**Bsnd (Barttin), Mus musculus**

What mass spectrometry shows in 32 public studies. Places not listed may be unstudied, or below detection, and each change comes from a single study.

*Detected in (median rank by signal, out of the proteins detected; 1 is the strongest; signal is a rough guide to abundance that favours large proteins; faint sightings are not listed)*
kidney tubules; no. 1200 of 6100 (2 studies, 1000 to 1300)
kidney; no. 1200 of 5200 (24 studies, middle half 900 to 1600)
glomerulus; no. 2700 of 5100 (4 studies, 1100 to 3600)
glomeruli; no. 4900 of 9700 (1 study)
liver; no. 4700 of 8100 (2 studies, 3000 to 6300)
brain; no. 5400 of 8300 (2 studies, 3800 to 7100)

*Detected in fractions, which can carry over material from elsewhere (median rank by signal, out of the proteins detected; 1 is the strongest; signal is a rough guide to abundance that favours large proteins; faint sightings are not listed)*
kidney, nuclear extract; no. 1300 of 7200 (1 study)

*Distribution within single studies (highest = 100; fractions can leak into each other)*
kidney 100, liver 25, brain 16
kidney 100, liver 21, brain 16
kidney 100

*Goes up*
4 weeks vs 1 week of age [kidney of C57BL/6J mice]: 2.7-fold (n=10)

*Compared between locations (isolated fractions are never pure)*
kidney vs brain [Mus musculus]: 6.1-fold higher (n=2)
kidney vs brain [Mus musculus]: 6.2-fold higher (n=2)
kidney vs liver, ZT4 [Mus musculus nuclear extract]: quantified only in Kidney ZT4 (n=3)
kidney vs liver, ZT7 [Mus musculus nuclear extract]: quantified only in Kidney ZT7 (n=3)
kidney vs liver, ZT10 [Mus musculus nuclear extract]: quantified only in Kidney ZT10 (n=3)